== ITGB6 – Integrin beta-6 in Sus scrofa ==

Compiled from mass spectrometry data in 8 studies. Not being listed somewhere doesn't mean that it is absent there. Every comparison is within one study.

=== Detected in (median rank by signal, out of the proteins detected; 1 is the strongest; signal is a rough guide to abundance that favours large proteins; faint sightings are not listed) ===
lung  no. 210 of 4600 (1 study)
lung  no. 300 of 6100 (1 study)
anterior pituitary cells  no. 460 of 6400 (1 study)
heart left ventricle  no. 1300 of 3500 (1 study)
lung lower lobe  no. 1800 of 3200 (1 study)
endometrium  no. 2800 of 5100 (1 study)
pancreatic ductal organoids  no. 5000 of 8300 (1 study)

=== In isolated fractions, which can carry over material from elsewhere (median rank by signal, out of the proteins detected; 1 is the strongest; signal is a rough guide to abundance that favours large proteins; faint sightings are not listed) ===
gastric parietal cells, tubulovesicles  no. 370 of 2400 (1 study)
gastric parietal cells, stimulation-associated vesicles  no. 410 of 2400 (1 study)